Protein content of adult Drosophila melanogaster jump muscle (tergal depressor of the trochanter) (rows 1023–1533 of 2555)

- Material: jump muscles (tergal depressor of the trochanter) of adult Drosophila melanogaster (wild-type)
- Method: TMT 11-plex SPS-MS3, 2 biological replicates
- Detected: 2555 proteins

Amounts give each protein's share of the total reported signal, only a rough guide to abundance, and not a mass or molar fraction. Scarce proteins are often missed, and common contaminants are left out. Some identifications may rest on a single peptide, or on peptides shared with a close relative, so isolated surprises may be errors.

GH11824p (POLDIP2): 61 ppm; FXNA-like protease (CG9416-PA): 60 ppm; Proteasome subunit beta (Prosbeta1): 60 ppm; LD07988p (Dmel\CG8578): 60 ppm; O-fut1: 60 ppm; 6-phosphofructo 2-kinase/fructose 2,6-bisphosphatase long form (Pfrx): 60 ppm; GM14292p (Dmel\CG11444): 60 ppm; Inosine-5'-monophosphate dehydrogenase (ras): 60 ppm; RH07106p (Dmel\CG3061): 60 ppm; Uncharacterized protein, isoform B (Dmel\CG18661): 60 ppm; protein-L-isoaspartate(D-aspartate) O-methyltransferase (Pcmt-RA): 60 ppm; GM13065p (CG12288): 59 ppm; RH09070p (BcDNA:RH09070): 59 ppm; SD19278p (Tim23): 59 ppm; Dihydropyrimidine dehydrogenase (su(r)): 59 ppm; Sorbitol dehydrogenase (Sord2): 59 ppm; Connector of kinase to AP-1, isoform F (Cka): 59 ppm; Ras-related protein Rab-2 (Rab2): 58 ppm; RE15281p (Papss-RD): 58 ppm; Uncharacterized protein, isoform B (Dmel\CG7611): 58 ppm; LD06441p (mRpS35): 58 ppm; AT13084p (Q6IDD3): 58 ppm; FI20803p1 (CSN7-RA): 58 ppm; Endosulfine, isoform A (endos): 58 ppm.
GH14654p (GstE1): 58 ppm; Large ribosomal subunit protein bL28m (mRpL28): 58 ppm; GM18141p (CG1598): 58 ppm; SD06570p (CG14523): 58 ppm; V-type proton ATPase subunit a (Vha100-1): 58 ppm; GH11935p (Ostgamma): 58 ppm; Tob, isoform E (Tob): 58 ppm; H/ACA ribonucleoprotein complex subunit (CG4038): 57 ppm; Prominin-like, isoform F (prominin-like): 57 ppm; Isoleucyl-tRNA synthetase, isoform A (IleRS): 57 ppm; polyribonucleotide nucleotidyltransferase (PNPase): 57 ppm; Uncharacterized protein, isoform B (Dmel\CG4646): 57 ppm; Germ cell-less, isoform B (gcl): 57 ppm; FI02862p (CG5919-RA): 57 ppm; Uncharacterized protein, isoform C (Dmel\CG6000): 57 ppm; Pickpocket 8, isoform H (ppk8): 57 ppm; Glyoxylate reductase/hydroxypyruvate reductase (CG9332): 57 ppm; Su(P) protein (Su(P)): 57 ppm; Histone deacetylase 6 isoform B (HDAC6): 57 ppm; Prefoldin subunit 4 (Pfdn4): 57 ppm; Scaffold attachment factor B, isoform B (Saf-B): 57 ppm; Small ribosomal subunit protein mS29 (mRpS29): 57 ppm; Shar pei/DRhoGEF2 (RhoGEF2): 56 ppm; Small ribonucleoprotein particle U1 subunit 70K, isoform C (snRNP-U1-70K): 56 ppm.
Juvenile hormone-inducible protein 26 (JhI-26): 56 ppm; Aminopeptidase (Dmel\CG32473): 56 ppm; MAP kinase kinase 4, isoform A (Mkk4): 56 ppm; GH07821p (mRpS22): 56 ppm; Gag protein (gag): 56 ppm; Ribokinase (Dmel\CG13369): 56 ppm; RE66837p (Pc): 55 ppm; Acetyl-CoA carboxylase, isoform A (ACC): 55 ppm; LD34157p (Dmel\CG10184): 55 ppm; HDC19538 (HDC19538): 55 ppm; Fasciclin 2, isoform G (Fas2): 55 ppm; Aspartyl-tRNA synthetase, mitochondrial, isoform A (AspRS-m): 55 ppm; LD27406p (Dmel\CG8531): 55 ppm; Methanethiol oxidase (Dmel\CG7966): 55 ppm; Calcyclin-binding protein (Dmel\CG3226): 55 ppm; IP04585p (CG31713): 54 ppm; RE40914p (Dmel\CG7071): 54 ppm; ATP-binding cassette sub-family F member 1 (Dmel\CG1703): 54 ppm; GEO05625p1 (Dmel\CG9705): 54 ppm; FI03225p (ltl): 54 ppm; Adaptor protein complex 2, mu subunit, isoform A (AP-2mu): 54 ppm; Crammer (cer): 54 ppm; Galactose specific C-type lectin (Lectin-galC1): 53 ppm; Succinyl-CoA:3-ketoacid-coenzyme A transferase (CG1140-RB): 53 ppm.
Large ribosomal subunit protein mL37 (mRpL37): 53 ppm; RH39848p (Q5U1C9): 53 ppm; GH10454p (Dmel\CG10562): 53 ppm; GH09380p1 (Dmel\CG42376): 53 ppm; Golgin 104 (Golgin104): 53 ppm; Eukaryotic translation initiation factor 4 gamma 2 (dNAT1): 53 ppm; J domain-containing protein (jdp-RB): 53 ppm; tRNA (guanine-N(7)-)-methyltransferase non-catalytic subunit wuho (wuho-RA): 53 ppm; Mitochondrial import inner membrane translocase subunit (Tim9a): 52 ppm; Multiple ankyrin repeats single KH domain, isoform E (mask): 52 ppm; Eukaryotic translation initiation factor 3 subunit E (eIF3e): 52 ppm; LD39986p (Rab10): 52 ppm; FI23935p1 (CG9257-RA): 52 ppm; Ubiquitin conjugating enzyme E2M, isoform B (UbcE2M): 52 ppm; H15, isoform B (H15): 52 ppm; Mitochondrial import inner membrane translocase subunit (Tim8): 52 ppm; Delta-aminolevulinic acid dehydratase (Pbgs): 52 ppm; LD10016p (Dmel\CG2004): 52 ppm; RH54107p (CG1732): 52 ppm; Large ribosomal subunit protein uL30m (mRpL30): 51 ppm; Phosphatidylinositol-4,5-bisphosphate 4-phosphatase (CG6707-RB): 51 ppm; Uncharacterized protein, isoform C (Dmel\CG33978): 51 ppm; Leucyl-tRNA synthetase, isoform A (LeuRS): 51 ppm; Tyrosine-protein kinase (FER): 51 ppm.
Microsomal triacylglycerol transfer protein (Mtp): 51 ppm; GH06388p (gh18008): 51 ppm; FI11325p (Dmel\CG5567): 51 ppm; Methionine aminopeptidase (Dmel\CG5188): 51 ppm; GH07914p (BG:DS00941.11): 51 ppm; EG:BACR7A4.14 protein (EG:BACR7A4.14): 51 ppm; RE60063p (Dmel\CG17883): 51 ppm; GM01838p (Stt3B): 51 ppm; RE74917p (tobi): 50 ppm; RH51491p (CG9511): 50 ppm; FI19011p1 (Dmel\CG32638): 50 ppm; LD23875p (Dmel\CG10565): 50 ppm; Ataxin-2, isoform D (Atx2): 50 ppm; AT15560p (CG12036): 50 ppm; Tetratricopeptide repeat protein 1 (Ttc1): 50 ppm; Uncharacterized protein, isoform B (Uck): 50 ppm; Neprilysin-like 18 (Nepl18): 50 ppm; RE04093p (CG11030): 49 ppm; Bag of marbles (bam): 49 ppm; Translocation protein SEC62 (Trp1): 49 ppm; 3'(2'),5'-bisphosphate nucleotidase 1 (Dmel\CG7789): 49 ppm; Phosphoethanolamine cytidylyltransferase, isoform D (Pect): 49 ppm; No circadian temperature entrainment, isoform D (nocte): 49 ppm; Importin subunit alpha (Kap-alpha1): 49 ppm.
Calcium binding EF-hand protein (NUCB1): 49 ppm; Elongator complex protein 4 (Elp4): 49 ppm; IP04447p (Q4QPU1): 49 ppm; Non-lysosomal glucosylceramidase (CG15287): 49 ppm; GH22266p (Dmel\CG13907): 48 ppm; GEO07782p1 (A0A1B2AJA9): 48 ppm; IP12301p (Q29QT6): 48 ppm; Protein arginine methyltransferase NDUFAF7 (CG17726-RA): 48 ppm; Dro4 protein (Drsl4): 48 ppm; Protoporphyrinogen oxidase (Ppox): 48 ppm; Uncharacterized protein, isoform A (Dmel\CG17271): 48 ppm; Cornichon, isoform C (cni): 48 ppm; HDC04600 (HDC04600): 48 ppm; GEO07393p1 (Dmel\CG17124): 48 ppm; FI16806p1 (Dm_3R:88623): 48 ppm; IP05996p (CG31126-RA): 48 ppm; Uncharacterized protein, isoform C (BcDNA:GH10120): 48 ppm; Galectin (galectin): 47 ppm; Misato, isoform B (mst): 47 ppm; Mitogen-activated protein kinase kinase kinase (wnd): 47 ppm; Pyruvate dehydrogenase kinase, isoform D (Pdk): 47 ppm; Rad, Gem/Kir family member 3, isoform E (Rgk3): 47 ppm; MIP36001p1 (CG32132-RA): 47 ppm; Uncharacterized protein, isoform B (Dmel\CG11141): 47 ppm.
RE33981p (anon-EST:Posey268): 47 ppm; IP05629p (CG14903): 46 ppm; Daedalus, isoform A (daed): 46 ppm; Sorbitol dehydrogenase (Sord1): 46 ppm; MIP21565p (UbcD6-RA): 46 ppm; CR6-interacting factor (CRIF): 46 ppm; GM02612p (Dmel\CG7974): 46 ppm; Enhancer of mRNA-decapping protein 3 (Edc3-RB): 46 ppm; Adenine phosphoribosyltransferase, isoform C (Aprt): 46 ppm; Methylthioribose-1-phosphate isomerase (Dmel\CG11334): 46 ppm; Coiled-coil domain-containing protein 43 (Dmel\CG9586): 46 ppm; Phenoloxidase-activating factor 2 (Dmel\CG9372): 46 ppm; Uncharacterized protein, isoform A (Dmel\CG11883): 46 ppm; IP02459p (A0JQ38): 46 ppm; AT07720p1 (Clk-RF): 46 ppm; Orb2, isoform B (orb2): 45 ppm; Secretory 24CD, isoform C (Sec24CD): 45 ppm; omega-amidase (Dmel\CG8132): 45 ppm; HDC09603 (HDC09603): 45 ppm; MMS19 nucleotide excision repair protein (Mms19): 45 ppm; Phospholipase A2 activating protein homolog (Plap): 45 ppm; COX assembly mitochondrial protein (Dmel\CG17996): 45 ppm; cathepsin L (CtsL3): 45 ppm; RE57978p (Dmel\CG18528): 45 ppm.
FI23941p1 (CG5144-RA): 45 ppm; RE01652p (Dmel\CG12171): 45 ppm; Mitochondrial import inner membrane translocase subunit (Dmel\CG34132): 45 ppm; KRIMP (krimp): 44 ppm; FI18403p1 (Nop60B-RC): 44 ppm; GM01169p (Spase12-RA): 44 ppm; RE40412p (Dmel\CG3420): 44 ppm; RuvB-like helicase (rept): 44 ppm; dipeptidase E (Dmel\CG2200): 44 ppm; LD23434p (Ccdc6): 44 ppm; Globin 2, isoform D (glob2): 44 ppm; CENP-ana, isoform A (cana): 44 ppm; CTP synthase (CTPsyn): 44 ppm; Phosphatidylserine decarboxylase proenzyme, mitochondrial (Pisd): 43 ppm; Mannose-6-phosphate isomerase (Mpi): 43 ppm; IP11908p (Q29QT3): 43 ppm; Peptide-methionine (R)-S-oxide reductase (SelR): 43 ppm; Elongator complex protein 6 (Elp6): 43 ppm; CG12105 (CG12105): 43 ppm; Translation initiation factor eIF2B subunit delta (eIF2B-delta): 43 ppm; AT20596p (Strip): 43 ppm; Large ribosomal subunit protein uL1m (mRpL1): 43 ppm; Catsup protein (Catsup): 43 ppm; Female-specific independent of transformer (fit): 43 ppm.
GXIVsPLA2, isoform A (GXIVsPLA2): 42 ppm; Sulfide:quinone oxidoreductase, mitochondrial (Sqor): 42 ppm; Mrj, isoform E (mrj): 42 ppm; Alien, isoform D (alien): 42 ppm; FI23909p1 (Sra-1-RA): 42 ppm; Tumor suppressor protein 101 (TSG101): 42 ppm; Pol protein (pol): 41 ppm; SD04017p (Dmel\CG1902): 41 ppm; Syntaxin 1A, isoform C (Syx1A): 41 ppm; AT15262p (EG:BACR42I17.2): 41 ppm; LD23647p (Dmel\CG5787): 41 ppm; LD31235p (TORIP): 41 ppm; Aldehyde oxidase 1 (AOX1): 41 ppm; RE29678p (Dmel\CG14572): 41 ppm; Isochorismatase domain-containing protein 1 (Dmel\CG3663): 41 ppm; GH19483p (Dmel\CG9581): 41 ppm; SD04586p (HemK1): 41 ppm; LD46713p (Dmel\CG7737): 41 ppm; Dorsal switch protein 1, isoform F (Dsp1): 41 ppm; EG:34F3.8 protein (Sec22): 41 ppm; Uncharacterized protein, isoform C (Dmel\CG17931): 41 ppm; AT19154p (Scox): 41 ppm; C-terminal binding protein, isoform B (CtBP): 41 ppm; non-specific serine/threonine protein kinase (MAPk-Ak2): 40 ppm.
IP09275p (Q29QN8): 40 ppm; Pyridoxal phosphate homeostasis protein (Dmel\CG1983): 40 ppm; NADPH:adrenodoxin oxidoreductase, mitochondrial (dare-RA): 40 ppm; Lethal (2) giant discs 1, isoform B (l(2)gd1): 40 ppm; Uncharacterized protein, isoform B (SelT): 40 ppm; CAAX prenyl protease (ste24a): 40 ppm; Uncharacterized protein, isoform E (Gpat4): 40 ppm; Chondrocyte-derived ezrin-like domain containing protein, isoform G (Cdep): 40 ppm; Grasp65 (Grasp65): 40 ppm; Fas-associated factor 2, isoform A (Faf2): 40 ppm; 2-oxoisovalerate dehydrogenase subunit alpha (Dmel\CG8199): 40 ppm; Nucleolar protein 56 (Nop56): 40 ppm; LD12396p (CG5515): 40 ppm; Protein Rae1 (Rae1): 40 ppm; Inhibitor-2 (I-2): 39 ppm; Acyl-coenzyme A oxidase (Dmel\CG4586): 39 ppm; LD07294p (Tap42): 39 ppm; Signal peptidase complex subunit 3 (Spase22-23): 39 ppm; LD29161p (myo): 39 ppm; EG:63B12.2 protein (mRpL16): 39 ppm; Uncharacterized protein, isoform A (Dmel\CG6125): 39 ppm; RBR-type E3 ubiquitin transferase (ari-1): 39 ppm; IP13936p (CG5527): 39 ppm; Nucleosome assembly protein NAP-1 (Nap1): 39 ppm.
Lethal (2) giant larvae, isoform G (l(2)gl): 39 ppm; Serine protease K12H4.7 (Dmel\CG9953): 39 ppm; U6 snRNA-associated Sm-like protein LSm7 (Q1EC09): 38 ppm; Uncharacterized protein, isoform A (Dmel\CG9029): 38 ppm; Cilia- and flagella-associated protein 43 (Dmel\CG17687): 38 ppm; GEO01604p1 (lolal): 38 ppm; Coatomer subunit epsilon (epsilonCOP): 38 ppm; FI19832p1 (alpha-Cat-RA): 38 ppm; Nipsnap, isoform F (Nipsnap): 38 ppm; GH02741p1 (CG9865(uORF1)): 38 ppm; Calcium load-activated calcium channel (anon-37B-2): 38 ppm; GH17661p (Targ2): 38 ppm; Smp-30 protein (Smp-30): 38 ppm; Endonuclease G (EndoG): 38 ppm; MIP30414p (BBS1-RA): 38 ppm; Bloated, isoform E (BcDNA:GH05582): 38 ppm; Autophagy-related 18a, isoform E (Atg18a): 38 ppm; protein-serine/threonine phosphatase (Dmel\CG10417): 37 ppm; U2 snRNP auxiliary factor large subunit (U2af50): 37 ppm; IP16423p (Q1RL16): 37 ppm; Uncharacterized protein (Dmel\CG13872): 37 ppm; Alphabet, isoform A (alph): 37 ppm; Dystroglycan-like protein DG (Dg): 37 ppm; Ran GTPase activating protein (RanGAP): 37 ppm.
RE41485p (Dmel\CG17032): 37 ppm; CKII-alpha subunit interactor-3, isoform B (CkIIalpha-i3): 36 ppm; sn-1-specific diacylglycerol lipase ABHD11 (CG2059): 36 ppm; Trailer hitch, isoform D (tral): 36 ppm; HMG-coA reductase degradation 3, isoform A (Hrd3): 36 ppm; CG9893 protein (CG9893): 36 ppm; Protein pegasus (peg): 36 ppm; MOB kinase activator-like 2 (Mob2-RA): 36 ppm; Uncharacterized protein, isoform A (Dmel\CG42782): 36 ppm; FI04444p (Dmel\CG9498): 36 ppm; MIP14840p (Mvl-RB): 36 ppm; CG15717-PA (CG15717): 36 ppm; Ferredoxin 1, isoform B (Fdx1): 36 ppm; LD18904p (schlank): 36 ppm; Phosphatidylinositol 5-phosphate 4-kinase, isoform A (PIP4K): 36 ppm; RE01362p (SpdS): 36 ppm; RH09117p (CG42236-RD): 36 ppm; Zinc finger CCCH domain-containing protein 14 (Nab2): 36 ppm; Uncharacterized protein, isoform A (Dmel\CG43800): 36 ppm; LD43650p (Mtch): 35 ppm; Embryonic lethal abnormal vision, isoform D (elav): 35 ppm; Protein farnesyltransferase subunit beta (FNTB): 35 ppm; Bomanin bicipital 3, isoform A (BomBc3): 35 ppm; Complex III assembly factor LYRM7 (Dmel\CG34150): 35 ppm.
Couch potato, isoform O (cpo): 35 ppm; Low molecular weight phosphotyrosine protein phosphatase (primo-1-RB): 35 ppm; Uncharacterized protein (Dmel\CG15386): 35 ppm; GEO11311p1 (Dmel\CG34215): 35 ppm; Eukaryotic initiation factor eIF2B gamma subunit (eIF2Bgamma): 35 ppm; Cytidine deaminase (Dmel\CG8353): 35 ppm; Diabetes and obesity regulated, isoform G (DOR): 35 ppm; Serine/threonine-protein phosphatase (mts): 35 ppm; LD35289p (Dmel\CG8003): 35 ppm; Actin-related protein 2/3 complex subunit (Arpc1): 35 ppm; Casein kinase II beta subunit, isoform K (CkIIbeta): 35 ppm; Small ribosomal subunit protein mS40 (mRpS18B): 35 ppm; Uncharacterized protein, isoform C (Dmel\CG14434): 35 ppm; Pinstripe, isoform C (pns): 35 ppm; LD40707p (l(1)G0289): 35 ppm; Heme oxygenase (Ho): 35 ppm; Transcription elongation factor spt6 (Spt6-RA): 35 ppm; Uncharacterized protein, isoform C (CG33097): 34 ppm; LD30995p (Dmel\CG10098): 34 ppm; Clumsy, isoform B (clumsy): 34 ppm; EG:131F2.3 protein (EG:131F2.3): 34 ppm; Large ribosomal subunit protein uL29m (mRpL47): 34 ppm; Splicing factor 3A subunit 1 (Sf3a1): 34 ppm; Novel acetylcholine receptor chaperone (BEST:CK00246): 34 ppm.
PAT complex subunit CCDC47 (CG17593): 34 ppm; LD22928p (MBD-like): 34 ppm; Mitochondrial ribosomal protein L53 (mRpL53): 34 ppm; GEO07442p1 (PDCD-5): 34 ppm; CG9314-PA (CG9314): 34 ppm; Barentsz, isoform A (btz): 34 ppm; Cytochrome c oxidase assembly factor 5 (Dmel\CG13018): 34 ppm; MIP10137p (CG5414-RA): 34 ppm; Large ribosomal subunit protein mL62 (CG6094): 33 ppm; Expanded, isoform B (ex): 33 ppm; Transport and golgi organization 1, isoform D (Tango1): 33 ppm; Uncharacterized protein, isoform H (CG31959): 33 ppm; Pyrroline-5-carboxylate reductase (P5cr): 33 ppm; Uridylate-specific endoribonuclease EndoU (EndoU): 33 ppm; RE14391p (Sec63): 33 ppm; Ribosome-recycling factor, mitochondrial (mRRF1): 33 ppm; Mitochondrial ribosomal protein L43 (mRpL43): 33 ppm; AT13019p (Tex9): 33 ppm; Uncharacterized protein, isoform G (Dmel\CG7029): 33 ppm; DNA replication-related element factor, isoform A (Dref): 33 ppm; RE01528p (Dmel\CG4563): 33 ppm; Coatomer subunit delta (deltaCOP): 33 ppm; Membrane-bound acylglycerophosphatidylinositol O-acyltransferase frj (frj): 33 ppm; Uncharacterized protein Akt1 (Akt1): 33 ppm.
Encore, isoform F (enc): 33 ppm; Tyrosine-protein kinase (Csk): 33 ppm; GEO10165p1 (A0A1B2AJ64): 33 ppm; Large ribosomal subunit protein eL38 (RpL38): 32 ppm; Non-specific serine/threonine protein kinase (sti): 32 ppm; GH24245p (Dmel\CG4610): 32 ppm; Dynactin 4, p62 subunit (DCTN4-p62): 32 ppm; phospholipase A2 (CG6718): 32 ppm; GEO04306p1 (A0A1B2AIX7): 32 ppm; Alicorn, isoform A (alc): 32 ppm; Cysteine string protein, isoform D (Csp): 32 ppm; Oxidation resistance protein 1 (mtd): 32 ppm; AT17867p (Mtl): 32 ppm; Eukaryotic translation initiation factor 3 subunit G (CG10881-RA): 32 ppm; Autophagy-related protein 3 (Atg3): 32 ppm; MIP29410p1 (CG43101-RA): 32 ppm; Glutaredoxin (BcDNA:RH03087): 32 ppm; Very-long-chain (3R)-3-hydroxyacyl-CoA dehydratase (Hacd2): 32 ppm; Phosphatase Herzog (hzg): 32 ppm; Eukaryotic translation initiation factor 3 subunit p66 (eIF3d1): 32 ppm; RE13429p (CG10634): 31 ppm; ufd2: 31 ppm; Uncharacterized protein, isoform A (CG33085): 31 ppm; Mitochondrial ribosomal protein S5, isoform A (mRpS5): 31 ppm.
Uncharacterized protein, isoform B (Dmel\CG13601): 31 ppm; Histone deacetylase complex subunit SAP18 (Bin1): 31 ppm; MIP16041p (nuf-RB): 31 ppm; NADH dehydrogenase (ubiquinone) complex I, assembly factor 6 homolog (sicily): 31 ppm; Gamma-soluble NSF attachment protein (gammaSnap1): 31 ppm; HDC05822 (HDC05822): 31 ppm; HDC14877 (HDC14877): 31 ppm; Venom allergen-1 (scpr-C): 31 ppm; Rab14, isoform B (Rab14): 31 ppm; Nocturnin (cu): 31 ppm; COP9 signalosome subunit 4, isoform B (CSN4): 31 ppm; Uncharacterized protein, isoform B (Cpsf6): 31 ppm; GEO07594p1 (mRpS17): 31 ppm; GM14286p (Pdp): 30 ppm; HDC03861 (HDC03861): 30 ppm; SD05215p (Ehbp1): 30 ppm; GEO12235p1 (Mia40): 30 ppm; Dynein heavy chain at 93AB, isoform B (Dhc93AB): 30 ppm; Hsp70-interacting protein (STUB1): 30 ppm; FI07747p (CG2064-RA): 30 ppm; Sac1 phosphatase, isoform B (Sac1): 30 ppm; GH28815p (CG18238): 30 ppm; RE36793p (Dmel\CG10433): 30 ppm; Lethal (2) 09851, isoform A (l(2)09851): 30 ppm.
Mitochondrial ribosomal protein L3 (mRpL3): 30 ppm; RH17559p (Tom5): 30 ppm; CG6367 (CG6367): 30 ppm; Signal peptidase complex catalytic subunit SEC11 (twr): 30 ppm; FI21105p1 (CG7903-RA): 30 ppm; LD02989p (mira): 30 ppm; Sterile affecting ciliogenesis (Dmel\CG14651): 30 ppm; GEO10195p1 (Dmel\CG31704): 30 ppm; Zinc-finger protein at 72D, isoform B (Zn72D): 29 ppm; Transport and golgi organization 11, isoform B (Tango11): 29 ppm; Arp2/3 complex 34 kDa subunit (Arpc2): 29 ppm; ER GDP-fucose transporter, isoform B (Efr): 29 ppm; RNA-binding protein 4F, isoform D (Rnp4F): 29 ppm; Cleavage and polyadenylation specificity factor subunit 5 (Cpsf5): 29 ppm; IP06473p (Dmel\CG14130): 29 ppm; Dynein heavy chain at 62B (Dhc62B): 29 ppm; Asparaginyl-tRNA synthetase, mitochondrial (AsnRS-m): 29 ppm; Metallothionein F, isoform A (DMG4-MB6.chr3R.35.021): 29 ppm; IP09280p (CG14497): 29 ppm; Proctolin (Proc): 29 ppm; FI01033p (Dmel\CG13643): 29 ppm; HDC14533 (HDC14533): 29 ppm; RH10820p (CG12170): 28 ppm; Pre-mRNA-processing factor 19 (Prp19): 28 ppm.
LD24657p (DmP29): 28 ppm; 26S proteasome non-ATPase regulatory subunit 5 (Dmel\CG12096): 28 ppm; Rapsynoid (pins): 28 ppm; LD45152p (Sf3b2): 28 ppm; GEO08163p1 (A0A1B2AKZ2): 28 ppm; Carbonic anhydrase 1 (CAH1): 28 ppm; Transient receptor potential cation channel, subfamily M, isoform J (Trpm): 28 ppm; Transmembrane 9 superfamily member (TM9SF4): 28 ppm; IP10508p (CG10399): 28 ppm; FI20257p1 (sol): 28 ppm; Ubiquitin-fold modifier 1 (Ufm1): 28 ppm; Uncharacterized protein (CG12455): 28 ppm; Beta-Mannosidase, isoform A (beta-Man): 28 ppm; Multiple inositol polyphosphate phosphatase 1 (Mipp2): 28 ppm; DNA-(apurinic or apyrimidinic site) lyase (Rrp1): 28 ppm; MIP05850p (lap-RB): 28 ppm; Division abnormally delayed, isoform B (dally): 28 ppm; S-adenosylmethionine synthase (Sam-S): 28 ppm; RE44783p (Q86NR9): 27 ppm; NADP-retinol dehydrogenase (Dmel\CG2065): 27 ppm; Caspar, isoform C (casp): 27 ppm; RNA helicase (DmRH5): 27 ppm; ADP-ribosylation factor GTPase activating protein 3, isoform A (ArfGAP3): 27 ppm; Eukaryotic translation initiation factor 4E-binding protein (Thor): 27 ppm.
IP07052p (CG15653): 27 ppm; Sodium chloride cotransporter 69, isoform E (Ncc69): 27 ppm; IP02589p (CG31873): 27 ppm; Uncharacterized protein, isoform C (Dmel\CG2246): 27 ppm; AT06125p (Dmel\CG6195): 27 ppm; Synaptic plasticity regulator PANTS (Dmel\CG15908): 27 ppm; Sisters on the loose, isoform B (solo): 27 ppm; 3-hydroxyacyl-CoA dehydrogenase type-2 (scu): 27 ppm; Small nuclear ribonucleoprotein G (A0A1B2AJF9): 27 ppm; GH26459p (Dmel\CG5989): 27 ppm; Large ribosomal subunit protein uL15m (mRpL15): 26 ppm; Puffyeye, isoform G (puf): 26 ppm; GDP-L-fucose synthase (Gmer-RA): 26 ppm; Cytidine deaminase (BcDNA:LP03131): 26 ppm; Large ribosomal subunit protein mL39 (mRpL39-RA): 26 ppm; SD17025p (Dmel\CG7632): 26 ppm; SD13446p (Sat): 26 ppm; DISCO interacting protein 2, isoform D (DIP2): 26 ppm; Tubulin-binding cofactor B (TBCB): 26 ppm; Nucleolar protein 58 (nop5): 26 ppm; Kynurenine formamidase (KFase): 26 ppm; Downstream of raf1, isoform B (Dsor1): 26 ppm; Polyprotein (polyprotein): 26 ppm; Prune (pn): 26 ppm.
protein-tyrosine-phosphatase (Ptp61F-RA): 26 ppm; GH15728p (Dmel\CG13917): 26 ppm; Relative of woc, isoform C (row): 26 ppm; Heat shock factor-binding protein 1 (Dmel\CG5446): 26 ppm; Eukaryotic translation initiation factor 5B (eIF5B-RB): 26 ppm; Tyramine beta hydroxylase, isoform C (Tbh): 26 ppm; Protostome-specific GEF, isoform I (PsGEF): 26 ppm; RE16941p (Dmel\CG43333): 26 ppm; ubiquitinyl hydrolase 1 (Otud6): 26 ppm; Methylcrotonoyl-CoA carboxylase 1, isoform B (Mccc1): 25 ppm; Cylindromatosis, isoform B (CYLD): 25 ppm; Uncharacterized protein, isoform A (Dmel\CG32407): 25 ppm; GH11113p (Galk): 25 ppm; P24-related-1, isoform A (p24-1): 25 ppm; SET and MYND domain containing, class 4, member 3 (Smyd4-3): 25 ppm; FI19426p1 (SP1173): 25 ppm; LD05247p (Dmel\CG8839): 25 ppm; SD02225p (Coq3): 25 ppm; Exocyst complex component 8 (Exo84): 25 ppm; AT11826p (Zaf1): 25 ppm; Centrosomal protein 135kDa, isoform C (Cep135): 25 ppm; Vacuolar protein sorting-associated protein 28 homolog (Vps28): 25 ppm; Epoxide hydrolase (Jheh3): 25 ppm; Diphosphomevalonate decarboxylase (Mvd): 25 ppm.
Replication factor C subunit 3 (RfC3): 25 ppm; Uncharacterized protein, isoform B (Dmel\CG10731): 25 ppm; Cuticular protein 47Eb (Cpr47Eb): 25 ppm; IP08607p (CG32169): 25 ppm; LD33138p (Mtx2): 25 ppm; FI17806p1 (Dmel\CG14301): 25 ppm; Trafficking protein particle complex subunit (Bet3): 25 ppm; N-terminal amino-acid N(alpha)-acetyltransferase NatA (vnc): 25 ppm; RNA helicase (mahe): 25 ppm; HTRA2-related serine protease, isoform B (HtrA2): 25 ppm; EG:63B12.11 protein (EG:63B12.11): 24 ppm; Late endosomal/lysosomal adaptor and MAPK and MTOR activator 4 (Dmel\CG14977): 24 ppm; peptide-methionine (S)-S-oxide reductase (Eip71CD): 24 ppm; GEO11791p1 (Dup99B-RA): 24 ppm; Uncharacterized protein, isoform A (Dmel\CG10283): 24 ppm; Mitogen-activated protein kinase (bsk): 24 ppm; Accessory gland protein 36DE, isoform B (Acp36DE): 24 ppm; Aldose 1-epimerase (BcDNA:GH08902): 24 ppm; Serine/threonine-protein phosphatase 2A activator (Ptpa-RA): 24 ppm; Small nuclear ribonucleoprotein Sm D2 (A0A1B2AJC2): 24 ppm; DNA-directed RNA polymerase II subunit RPB1 (Polr2A): 24 ppm; UFM1 specific ligase 1, isoform C (Ufl1): 24 ppm; Protein modigliani (moi): 24 ppm; Ionotropic receptor 60e (Ir60e): 24 ppm.
RH72958p (Dmel\CG2076): 24 ppm; Neural Lazarillo (NLaz): 24 ppm; Osiris 21 (Osi21): 24 ppm; RE16411p (Gcat): 24 ppm; NTF2-related export protein (Ntf-2): 24 ppm; GH08043p (Dmel\CG3223): 24 ppm; ER membrane protein complex subunit 7 (Dmel\CG8397): 24 ppm.